== Cd1d Antigen-presenting glycoprotein CD1d, Rattus norvegicus ==

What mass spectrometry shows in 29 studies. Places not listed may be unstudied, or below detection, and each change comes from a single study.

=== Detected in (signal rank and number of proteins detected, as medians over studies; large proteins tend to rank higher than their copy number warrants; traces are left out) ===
• urine	no. 540 of 1900 (1 study)
• prostate	no. 1300 of 3900 (1 study)
• heart	no. 1500 of 4200 (5 studies, 610 to 4200)
• glomerulus	no. 2000 of 6200 (1 study)
• biotube graft	no. 1100 of 1600 (1 study)
• lung	no. 2400 of 7600 (2 studies, 2100 to 2700)
• thymus	no. 1700 of 3800 (1 study)
• skeletal muscle	no. 1700 of 3400 (1 study)
• INS-1 cells	no. 2100 of 4600 (1 study)
• liver	no. 1800 of 3400 (7 studies, 1500 to 2500)
• heart left ventricle	no. 1800 of 3300 (2 studies, 1700 to 2000)
• neurointermediate lobe of pituitary	no. 2600 of 6800 (1 study)
• cardiomyocytes	no. 2400 of 5500 (1 study)
• kidney	no. 3000 of 7300 (3 studies, 2900 to 4000)
• kidney tubules	no. 3000 of 5900 (1 study)
• INS-1 832/13 cells	no. 2200 of 3200 (1 study)
• submandibular gland	no. 2800 of 4700 (1 study)
• bone marrow mesenchymal stromal cells	no. 4100 of 7300 (1 study)
• INS-1E cells	no. 5100 of 10000 (1 study)

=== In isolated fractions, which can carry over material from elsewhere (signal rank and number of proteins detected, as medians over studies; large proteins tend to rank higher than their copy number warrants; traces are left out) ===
• liver, microsomes	no. 850 of 5400 (1 study)

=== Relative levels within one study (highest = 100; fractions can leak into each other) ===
• skeletal muscle 100, lung 80, kidney 50
• microvascular fragment spheroids 100, angiotumoroids 34, tumor cell spheroids 17

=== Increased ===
• angiotumoroid (tumor cells plus microvascular fragments) vs tumor cell spheroid — angiotumoroids of primary rat breast tumor cells co-cultured with adipose-derived microvascular fragments in low-attachment culture vs spheroids of primary rat breast tumor cells grown in low-attachment culture — 1.9x (n=4)
• spinal cord injury vs sham-operated control — T10 spinal cord tissue of adult female rats — 4.3x (n=3)

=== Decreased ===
• angiotumoroid (tumor cells plus microvascular fragments) vs microvascular fragment spheroid — angiotumoroids of primary rat breast tumor cells co-cultured with adipose-derived microvascular fragments in low-attachment culture vs spheroids of rat adipose-derived microvascular fragments grown in low-attachment culture — 2.8x (n=4)

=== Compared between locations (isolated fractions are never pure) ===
• cytoplasm vs total lysate — Rattus norvegicus INS-1E cells — 6.3x lower (n=3)
• leg muscle vs kidney — Rattus norvegicus — 2.2x higher (n=4)